# Kif9 Kinesin-like protein KIF9, Mus musculus [Q9WV04]

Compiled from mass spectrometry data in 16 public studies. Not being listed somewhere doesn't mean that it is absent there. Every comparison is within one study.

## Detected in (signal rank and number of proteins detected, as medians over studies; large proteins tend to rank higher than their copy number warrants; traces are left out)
• round spermatids [no. 1300 of 6100 (2 studies, 850 to 1800)]
• sperm [no. 1200 of 4600 (2 studies, 1000 to 1400)]
• testis [no. 2200 of 4800 (6 studies, 400 to 2600)]
• forebrain excitatory neurons [no. 2800 of 4700 (1 study)]
• brain endothelial cells [no. 3600 of 7200 (1 study)]
• lung [no. 5000 of 7900 (1 study)]

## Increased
• round spermatids vs late diplotene spermatocytes [sorted male germ cells from mouse testis]: 1.6x (n=3)
• early diplotene vs late pachytene spermatocytes [sorted male germ cells from mouse testis]: 1.6x (n=3)

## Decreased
• cycloheximide (12 h) vs untreated (12 h) [cultured early preimplantation embryos of mice]: quantified only in Control 12 h (n=2)
• Tmem232 knockout vs wild type [sperm from the cauda epididymis of 8-week-old male mice]: 4x (n=3)
• NHWD870 (4 mg/kg, 3 weeks) vs untreated [testis of six-week-old male C57 mice]: 1.5x (n=3)